# Rattus norvegicus Gnb5 (Guanine nucleotide-binding protein subunit beta-5) [P62882]

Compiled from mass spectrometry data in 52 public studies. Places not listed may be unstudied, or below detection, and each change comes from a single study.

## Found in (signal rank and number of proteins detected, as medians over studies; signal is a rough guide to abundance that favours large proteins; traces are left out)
  cerebral cortex; no. 480 of 3900 (1 study)
  lateral septum; no. 490 of 3800 (1 study)
  medial prefrontal cortex; no. 580 of 4500 (1 study)
  visual cortex; no. 380 of 1900 (1 study)
  neocortex; no. 520 of 3300 (1 study)
  frontal cortex; no. 740 of 5800 (2 studies, 400 to 1100)
  retina; no. 230 of 520 (2 studies, 220 to 240)
  medial amygdala; no. 710 of 4500 (1 study)
  hippocampus; no. 710 of 4200 (10 studies, middle half 580 to 850)
  nucleus accumbens; no. 900 of 5900 (2 studies, 630 to 1200)
  spinal dorsal horn; no. 610 of 1700 (1 study)
  brain; no. 920 of 3000 (8 studies, middle half 780 to 1100)
  spinal cord; no. 1500 of 5500 (4 studies, 700 to 2000)
  cerebellum molecular layer; no. 1700 of 5100 (1 study)
  cortical neurons; no. 1400 of 3300 (2 studies, 1300 to 1600)
  left atrium; no. 2000 of 5600 (1 study)
  trigeminal ganglion; no. 1900 of 4800 (1 study)
  cerebellar white matter; no. 2000 of 4900 (1 study)
  cultured neuronal cells; no. 2400 of 6300 (1 study)
  right atrium; no. 2300 of 5700 (1 study)
  PC12 cells; no. 1800 of 2700 (2 studies, 1200 to 2300)
  neurointermediate lobe of pituitary; no. 3000 of 7400 (2 studies, 2700 to 3200)
  right ventricle; no. 2700 of 5300 (1 study)
  heart; no. 2900 of 5500 (4 studies, 2300 to 3200)
  INS-1E cells; no. 6900 of 10000 (1 study)

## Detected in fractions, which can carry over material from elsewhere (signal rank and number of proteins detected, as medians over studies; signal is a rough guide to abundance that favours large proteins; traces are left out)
  striatum, membranes; no. 520 of 2400 (1 study)
  frontal cortex, synaptosomes; no. 890 of 6700 (1 study)
  hippocampus, synaptoneurosomes; no. 750 of 3800 (1 study)
  cultured neurons, membranes; no. 680 of 2300 (1 study)

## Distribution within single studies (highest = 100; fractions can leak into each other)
  left atrium 100, right atrium 70, right ventricle 69, left ventricle 20
  brain 100, heart 6, lung 4

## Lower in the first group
  Tbx18 transduction vs GFP transduction [neonatal rat ventricular myocytes in culture]: 1.9-fold (n=5)

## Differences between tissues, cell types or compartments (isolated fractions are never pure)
  synaptic vesicle fraction vs synaptosome fraction [Rattus norvegicus brain]: 4.1-fold lower (n=3)
  brain vs liver [Rattus norvegicus]: quantified only in brain (n=3)
  nucleus vs total lysate [Rattus norvegicus INS-1E cells]: 3.6-fold higher (n=3)
  left atrium vs left ventricle [heart tissue of rats]: 4.9-fold higher (n=3)
  liver vs brain [Rattus norvegicus]: quantified only in brain (n=8, technical repeats)